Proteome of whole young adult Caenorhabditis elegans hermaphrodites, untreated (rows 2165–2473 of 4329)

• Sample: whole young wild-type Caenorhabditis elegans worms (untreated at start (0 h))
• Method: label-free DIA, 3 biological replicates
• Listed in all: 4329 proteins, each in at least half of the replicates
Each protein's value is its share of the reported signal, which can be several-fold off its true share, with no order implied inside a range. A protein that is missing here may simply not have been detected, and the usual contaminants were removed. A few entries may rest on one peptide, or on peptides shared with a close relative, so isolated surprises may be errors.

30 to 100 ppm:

| gene | protein |
| --- | --- |
| aakg-1 | CBS domain-containing protein |
| abhd-11.2 | sn-1-specific diacylglycerol lipase ABHD11 |
| acox-3 | Acyl-coenzyme A oxidase acox-3 |
| acs-17 | long-chain-fatty-acid--CoA ligase |
| ain-1 | ALG-1 INteracting protein |
| aly-2 | Chromatin target of PRMT1 protein C-terminal domain-containing protein |
| ama-1 | DNA-directed RNA polymerase II subunit RPB1 |
| ani-1 | Anillin-like protein 1 |
| atg-4.1 | Cysteine protease atg-4.1 |
| atgp-1 | alpha-glucosidase |
| B0495.9 | Uncharacterized protein B0495.9 |
| bcas-2 | Pre-mRNA-splicing factor SPF27 |
| C01B10.11 | DUF7596 domain-containing protein |
| C02F5.3 | Uncharacterized GTP-binding protein C02F5.3 |
| C03A3.2 | Transmembrane protein 104 homolog |
| C04H5.1 | Multifunctional methyltransferase subunit TRM112-like protein |
| C07H6.2 | E3 ubiquitin-protein ligase PPP1R11 |
| C08B6.8 | Probable oligoribonuclease |
| C11D2.4 | Queuosine 5'-phosphate N-glycosylase/hydrolase |
| C18A3.3 | Probable rRNA-processing protein EBP2 homolog |
| C23H5.8 | Reelin domain-containing protein |
| C29F3.7 | CUB-like domain-containing protein |
| C35D10.1 | ER membrane protein complex subunit 7 homolog |
| C37H5.13 | Acyl-coenzyme A thioesterase 8 |
| C38C10.2 | Uncharacterized transporter slc-17.2 |
| C39E9.8 | DUF19 domain-containing protein |
| C48E7.1 | Uncharacterized protein |
| C55A6.4 | DeHydrogenases, Short chain |
| ccdc-12 | Coiled-coil domain-containing protein 12 |
| ccf-1 | CCR4-NOT transcription complex subunit 7 |
| cdr-2 | CaDmium Responsive |
| CELE_E04F6.4 | PLD phosphodiesterase domain-containing protein |
| CELE_F08B6.1 | BPH_3 domain-containing protein |
| CELE_F10A3.17 | DUF38 domain-containing protein |
| CELE_F10D11.6 | BPI1 domain-containing protein |
| CELE_F17A9.5 | NADH:flavin oxidoreductase/NADH oxidase N-terminal domain-containing protein |
| CELE_F17H10.2 | MARVEL domain-containing protein |
| CELE_F23B12.4 | ShKT domain-containing protein |
| CELE_F23D12.11 | GLOBIN domain-containing protein |
| CELE_F27C1.2 | Copper transport protein |
| CELE_F29B9.8 | Serpentine Receptor, class T |
| CELE_F32A11.1 | Mitochondrial import inner membrane translocase subunit Tim21 |
| CELE_F35A5.8 | SH3 domain-containing GRB2-like protein B1 |
| CELE_F35E12.10 | CUB-like domain-containing protein |
| CELE_F38B6.4 | Trifunctional purine biosynthetic protein adenosine-3 |
| CELE_F41B4.1 | ZM domain-containing protein |
| CELE_F42A10.7 | MD-2-related lipid-recognition domain-containing protein |
| CELE_F45D11.15 | B30.2/SPRY domain-containing protein |
| CELE_F45F2.9 | 5'-deoxynucleotidase HDDC2 |
| CELE_F49D11.10 | WD_REPEATS_REGION domain-containing protein |
| CELE_F49E2.2 | SH3 domain-containing protein |
| CELE_F52C12.6 | non-specific serine/threonine protein kinase |
| CELE_F52E1.14 | ZP domain-containing protein |
| CELE_F53B3.6 | RNA-binding protein 6 |
| CELE_F53F1.3 | NADP-dependent oxidoreductase domain-containing protein |
| CELE_F56A11.5 | MOSC domain-containing protein |
| CELE_F59A2.5 | L antigen family member 3 |
| CELE_K04G2.9 | MARVEL domain-containing protein |
| CELE_M04C9.3 | Pyroglutamyl-peptidase 1 |
| CELE_M05D6.5 | HIG1 domain-containing protein |
| CELE_M28.8 | Protein tweety homolog |
| CELE_R07E3.1 | Pept_C1 domain-containing protein |
| CELE_R10H10.3 | CUB domain-containing protein |
| CELE_R12C12.5 | Charged multivesicular body protein 4b |
| CELE_R13D11.4 | aralkylamine N-acetyltransferase |
| CELE_R148.3 | DUF2846 domain-containing protein |
| CELE_R186.3 | ADP-ribosylation factor-related protein 1 |
| CELE_R53.5 | Peroxiredoxin-like 2A |
| CELE_T25D3.3 | Tryptophan synthase beta chain-like PALP domain-containing protein |
| CELE_T28C6.7 | Kinesin motor domain-containing protein |
| CELE_W01A11.1 | Epoxide hydrolase |
| CELE_W02D7.4 | aralkylamine N-acetyltransferase |
| CELE_W03F8.4 | EKC/KEOPS complex subunit TPRKB |
| CELE_W09B6.4 | Elongator complex protein 5 |
| CELE_W09D10.4 | Protein phosphatase |
| CELE_Y105E8A.11 | BolA-like protein 3 |
| CELE_Y106G6H.8 | Transmembrane protein 256 homolog |
| CELE_Y17G7B.3 | hydroxyacylglutathione hydrolase |
| CELE_Y18H1A.4 | Histidine phosphatase family protein |
| CELE_Y26E6A.3 | Methyltransferase-like 26 |
| CELE_Y39E4B.10 |  |
| CELE_Y47G6A.21 | DeHydrogenases, Short chain |
| CELE_Y48A6B.10 |  |
| CELE_Y49F6B.2 | Fcf2 pre-rRNA processing C-terminal domain-containing protein |
| CELE_Y55F3AR.2 | Thioredoxin domain-containing protein |
| CELE_Y62E10A.6 | NADPH:adrenodoxin oxidoreductase, mitochondrial |
| CELE_Y71F9AL.12 | Increased recombination centers protein 6 |
| CELE_Y71H2B.2 | Phosphorylated adapter RNA export protein |
| CELE_Y97E10AR.6 | BSD domain-containing protein |
| CELE_ZK1055.6 | Protein F37C4.5 |
| CELE_ZK1098.11 | Protein NATD1 |
| CELE_ZK1127.6 |  |
| CELE_ZK180.6 | Prion-like-(Q/N-rich)-domain-bearing protein |
| CELE_ZK185.3 | Glycine N-acyltransferase-like protein |
| cest-33 | Esterase cest-33 |
| cex-1 | Calexcitin-1 |
| cgr-1 | CRAL-TRIO domain-containing protein |
| chil-10 | GH18 domain-containing protein |
| cka-1 | Choline/ethanolamine kinase |
| ckb-2 | Choline kinase B2 |
| clec-223 | C-type lectin domain-containing protein |
| clec-50 | C-type lectin domain-containing protein |
| clec-88 | C-type lectin domain-containing protein 88 |
| clp-7 | Calpain catalytic domain-containing protein |
| cls-2 | TOG domain-containing protein |
| cnp-2 | Calcineurin-interacting protein 2 |
| coa-3 | Cytochrome c oxidase assembly factor 3 |
| coq-3 | Ubiquinone biosynthesis O-methyltransferase, mitochondrial |
| coq-5 | 2-methoxy-6-polyprenyl-1,4-benzoquinol methylase, mitochondrial |
| coq-8 | Atypical kinase coq-8, mitochondrial |
| cpsf-1 | Probable cleavage and polyadenylation specificity factor subunit 1 |
| csn-2 | COP9 signalosome complex subunit 2 |
| csn-6 | COP9 signalosome complex subunit 6 |
| ctc-1 | Cytochrome c oxidase subunit 1 |
| cutc-1 | Copper homeostasis protein cutC homolog |
| cyn-11 | Peptidyl-prolyl cis-trans isomerase 11 |
| cyn-13 | Peptidyl-prolyl cis-trans isomerase E |
| cyn-15 | peptidylprolyl isomerase |
| daf-31 | N-alpha-acetyltransferase daf-31 |
| ddi-1 | Protein DDI1 homolog 1 |
| dhp-2 | Dihydropyrimidinase 2 |
| dhrs-4 | Dehydrogenase/reductase SDR family member 4 |
| dhs-19 | DeHydrogenases, Short chain |
| dnc-4 | Dynactin subunit 4 |
| dnc-5 | Dynactin subunit 5 |
| dnj-10 | DnaJ homolog dnj-10 |
| dnj-23 | J domain-containing protein |
| dnj-30 | J domain-containing protein |
| dpf-2 | Dipeptidyl peptidase family member 2 |
| dpm-1 | Dolichol-phosphate mannosyltransferase subunit 1 |
| E02H1.6 | Adenylate kinase isoenzyme 6 homolog |
| egas-4 | EGF-like domain-containing protein |
| egg-1 | LDL receptor repeat-containing protein egg-1 |
| ehs-1 | EHS-1 |
| elo-3 | Putative fatty acid elongase 3 |
| elpc-1 | Elongator complex protein 1 |
| emb-4 | Intron-binding protein aquarius |
| emc-1 | ER membrane protein complex subunit 1 |
| emc-6 | ER membrane protein complex subunit 6 |
| era-1 | Embryonic mRna (mRNA) Anterior |
| F10G2.1 | UPF0376 protein F10G2.1 |
| F25G6.8 | Signal recognition particle 14 kDa protein |
| F32A5.4 | Uncharacterized protein F32A5.4 |
| F35C8.5 | Cholesterol 25-hydroxylase-like protein |
| F44E2.6 | Probable methionine-R-sulfoxide reductase B |
| F45G2.8 | Mitochondrial import inner membrane translocase subunit tim-16 |
| F54F2.9 | Uncharacterized protein F54F2.9 |
| F58H1.3 | Enolase-phosphatase E1 |
| far-5 | Fatty-acid and retinol-binding protein 1 |
| fars-2 | phenylalanine--tRNA ligase |
| fbxa-72 | DUF38 domain-containing protein |
| fipp-1 | Pre-mRNA polyadenylation factor Fip1 domain-containing protein |
| fmo-5 | Flavin-containing monooxygenase |
| gclm-1 | GCS light chain |
| gln-5 | glutamine synthetase |
| gpa-12 | Guanine nucleotide-binding protein alpha-12 subunit |
| gsk-3 | Glycogen synthase kinase-3 |
| gsto-1 | Glutathione transferase omega-1 |
| guk-1 | guanylate kinase |
| haf-4 | ABC-type antigen peptide transporter |
| hat-1 | Histone acetyltransferase type B catalytic subunit |
| hcf-1 | Host cell factor homolog hcf-1 |
| hda-5 | Histone deacetylase domain-containing protein |
| hex-1 | Beta-hexosaminidase A |
| hgrs-1 | Hepatocyte growth factor-regulated tyrosine kinase substrate |
| hpo-31 | CCA tRNA nucleotidyltransferase 1, mitochondrial |
| hrde-1 | Argonaute protein hrde-1 |
| hrpf-2 | RRM domain-containing protein |
| idpc-6 | Intrinsically Disordered Protein, class C |
| ipla-1 | Intracellular phospholipase A1 |
| ivph-3 | Inappropriate Vulval cell Proliferation Homolog |
| kin-1 | cAMP-dependent protein kinase catalytic subunit |
| klp-7 | Kinesin-like protein |
| kola-3 | EGF-like domain-containing protein |
| let-630 | Small ribosomal subunit protein mS39 |
| lid-1 | Abhydrolase domain-containing protein lid-1 |
| lipl-5 | Lipase lipl-5 |
| lmd-3 | Oxidation resistance protein 1 |
| mans-2 | Mannosyl-oligosaccharide 1,2-alpha-mannosidase mans-2 |
| marg-1 | Pharyngeal MARGginal cell marker |
| mec-5 | MEC-5 |
| mek-2 | Dual specificity mitogen-activated protein kinase kinase mek-2 |
| metl-1 | tRNA (guanine-N(7)-)-methyltransferase |
| metr-1 | Probable methionine synthase |
| mff-2 | Mitochondrial fission factor |
| mma-1 | Leucine-rich PPR motif-containing protein, mitochondrial |
| mmab-1 | Corrinoid adenosyltransferase MMAB |
| mop-25.2 | MO25-like protein 2 |
| mre-11 | Double-strand break repair protein mre-11 |
| mrg-1 | Mortality factor related protein 1 |
| mrpl-10 | Large ribosomal subunit protein uL10m |
| mrpl-17 | Large ribosomal subunit protein bL17m |
| mrpl-23 | Large ribosomal subunit protein uL23m |
| mrpl-37 | Large ribosomal subunit protein mL37 |
| mrpl-4 | Large ribosomal subunit protein uL4m |
| mrpl-45 | Large ribosomal subunit protein mL45 |
| mrpl-51 | Large ribosomal subunit protein mL51 |
| mrps-10 | Small ribosomal subunit protein uS10m |
| mrps-11 | Ribosomal protein S11 |
| mrps-22 | Mitochondrial Ribosomal Protein, Small |
| mrps-27 | Ig-like domain-containing protein |
| mrps-31 | Small ribosomal subunit protein mS31 |
| mrps-35 | Small ribosomal subunit protein mS35 mitochondrial conserved domain-containing protein |
| mrps-9 | Small ribosomal subunit protein uS9m |
| msh-6 | DNA mismatch repair protein |
| mtp-18 | Mitochondrial fission process protein 1 |
| mtpn-1 | ANK_REP_REGION domain-containing protein |
| mtx-2 | Metaxin-2 homolog |
| mua-3 | Transmembrane cell adhesion receptor mua-3 |
| natb-1 | N-alpha-acetyltransferase 20 |
| ncam-1 | Immunoglobulin domain-containing protein F02G3.1 |
| ncbp-1 | Nuclear cap-binding protein subunit 1 |
| ndx-9 | NAD-capped RNA hydrolase ndx-9 |
| nlp-31/nlp-29/nlp-28 | Neuropeptide-like protein 31 |
| nono-1 | RRM domain-containing protein |
| npp-25 | Transmembrane protein 33 homolog |
| npp-4 | Nucleoporin p58/p45 |
| npp-5 | Nuclear pore complex protein 5 |
| nsf-1 | Vesicle-fusing ATPase |
| nuaf-3 | NADH dehydrogenase [ubiquinone] 1 alpha subcomplex assembly factor 3 |
| oma-2 | CCCH-type zinc finger protein oma-2 |
| pafo-1 | RNA polymerase II-associated factor 1 homolog |
| papl-1 | Purple acid phosphatase |
| pbo-1 | EF-hand domain-containing protein |
| penr-1 | HMG box domain-containing protein |
| pept-1 | Peptide transporter family 1 |
| pgp-8 | p-GlycoProtein related |
| pho-14 | Histidine acid phosphatase |
| pnn-1 | Pinin/SDK/MemA protein domain-containing protein |
| prmt-9 | PRotein arginine MethylTransferase |
| psmd-9 | Probable 26S proteasome non-ATPase regulatory subunit 9 |
| ptc-1 | Protein patched homolog 1 |
| ptps-1 | Putative 6-pyruvoyl tetrahydrobiopterin synthase |
| ptr-24 | SSD domain-containing protein |
| puf-3 | PUM-HD domain-containing protein |
| puf-5 | Pumilio domain-containing protein 5 |
| rab-10 | Ras-related protein Rab-10 |
| rad-8 | Reticulon-4-interacting protein 1, mitochondrial |
| raga-1 | GTP-binding protein |
| ral-1 | small monomeric GTPase |
| ras-2 | GTP binding protein |
| rbm-26 | C3H1-type domain-containing protein |
| rbm-34 | RRM domain-containing protein |
| rexd-1 | Minor tail protein |
| rfl-1 | NEDD8-activating enzyme E1 catalytic subunit |
| rnp-1 | RNA-binding protein rnp-1 |
| rnp-2 | RRM domain-containing protein |
| rod-1 | Kinetochore-associated protein rod-1 |
| rpb-2 | DNA-directed RNA polymerase II subunit RPB2 |
| rpb-6 | Probable DNA-directed RNA polymerases I, II, and III subunit RPABC2 |
| rsd-6 | Tudor domain-containing protein |
| rsr-2 | SRRM2 protein homolog rsr-2 |
| sax-2 | MOR2-PAG1_N domain-containing protein |
| sbds-1 | Ribosome maturation protein SBDS |
| scl-2 | SCP domain-containing protein |
| sft-4 | Surfeit locus protein 4 homolog |
| sftb-6 | Splicing factor 3B subunit 6-like protein |
| smc-3 | Structural maintenance of chromosomes protein 3 |
| snfc-5 | SWI/SNF Subunit INI1 DNA binding domain-containing protein |
| spt-5 | Transcription elongation factor SPT5 |
| sptl-3 | Serine palmitoyltransferase 3 |
| sqrd-1 | Sulfide:quinone oxidoreductase, mitochondrial |
| srap-1 | Apple domain-containing protein |
| srdh-1 | L-serine deaminase |
| srp-2 | Serpin domain-containing protein |
| ssp-37 | MSP domain-containing protein |
| ssq-1 | Sperm-Specific family, class Q |
| sth-1 | Novel protein |
| suox-1 | sulfite oxidase |
| szy-2 | Protein phosphatase inhibitor 2 |
| T09B9.4 | Uncharacterized protein T09B9.4 |
| tag-196 | Cathepsin F |
| tag-267 | Major sperm protein |
| tbc-14 |  |
| teg-1 | GYF domain-containing protein |
| teg-4 | Splicing factor 3B subunit 3 |
| timp-1 | NTR domain-containing protein |
| tin-44 | Probable mitochondrial import inner membrane translocase subunit tin-44 |
| tli-1 | CUE domain-containing protein |
| tns-1 | Tensin homolog |
| tre-3 | Trehalase |
| tric-1B.1 | Trimeric intracellular cation channel type 1B.1 |
| trpp-3 | Trafficking protein particle complex subunit 3 homolog |
| trxr-1 | Thioredoxin reductase 1 |
| ttc-36 | Tetratricopeptide repeat protein 36 |
| ttc-4 | Cns1/TTC4 wheel domain-containing protein |
| ttr-42 | Transthyretin-like family protein |
| tyr-4 | ShKT domain-containing protein |
| ubc-1 | Ubiquitin-conjugating enzyme E2 1 |
| ubc-12 | NEDD8-conjugating enzyme ubc-12 |
| ubr-5 | E3 ubiquitin-protein ligase UBR5 |
| ufl-1 | E3 UFM1-protein ligase 1 homolog |
| ugt-58 | Putative UDP-glucuronosyltransferase ugt-58 |
| unc-115 | Actin-binding lim zn-finger protein limatin involved in axon guidance |
| vha-20 | Vacuolar H ATPase |
| vps-26 | Vacuolar protein sorting-associated protein 26 |
| wdr-5.1 | WD repeat-containing protein wdr-5.1 |
| xpo-2 | Exportin-2 |
| xpo-7 | Exportin-7 |
| xrn-2 | 5'-3' exoribonuclease 2 homolog |
| Y18D10A.9 | Probable cytosolic iron-sulfur protein assembly protein CIAO1 homolog |
| Y39B6A.33 | Ribosome biogenesis protein NOP53 |
| y62h9a.4 | DUF4362 domain-containing protein |
| Y71F9B.2 | Phosphatidate cytidylyltransferase, mitochondrial |
| Y92H12BL.1 | Threonylcarbamoyladenosine tRNA methylthiotransferase |
| zipt-7.2 | Zinc transporter zipt-7.2 |
| ZK512.2 | Probable ATP-dependent RNA helicase DDX55 homolog |
| ZK550.6 | Probable phytanoyl-CoA dioxygenase |
| zyg-9 | Zygote defective protein 9 |